**Ribosome binding protein 1 (RRBP1), Oryctolagus cuniculus**

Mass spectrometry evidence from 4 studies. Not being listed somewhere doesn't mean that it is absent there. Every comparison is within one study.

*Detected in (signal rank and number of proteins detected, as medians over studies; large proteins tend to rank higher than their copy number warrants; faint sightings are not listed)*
• heart left ventricle	rank 140 of 4300 (1 study)
• liver (Oryctolagus cuniculus with Rabbit haemorrhagic disease virus)	rank 82 of 1200 (1 study)
• liver	rank 350 of 800 (3 studies, 300 to 360)